A0A0U1RRH7, Histone H2A in Homo sapiens

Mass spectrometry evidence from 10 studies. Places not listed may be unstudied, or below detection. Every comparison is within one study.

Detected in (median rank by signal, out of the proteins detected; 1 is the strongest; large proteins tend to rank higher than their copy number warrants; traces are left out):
pancreatic islets: #260 of 4700 (1 study)
BPH1 cells: #260 of 1600 (1 study)
mitral valve: #200 of 780 (1 study)
hTERT-BJ-5ta fibroblasts: #430 of 2300 (1 study)
uterine fluid: #540 of 2400 (1 study)
K029A cells: #890 of 6600 (1 study)
prefrontal cortex: #880 of 1600 (1 study)
T2 cells: #2200 of 4700 (1 study)

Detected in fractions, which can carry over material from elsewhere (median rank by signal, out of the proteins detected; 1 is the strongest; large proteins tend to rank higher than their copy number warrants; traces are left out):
RPE-1 cells, cell-derived extracellular matrix: #160 of 1200 (1 study)
HUVEC, extracellular vesicles (Homo sapiens with Zika virus): #190 of 660 (1 study)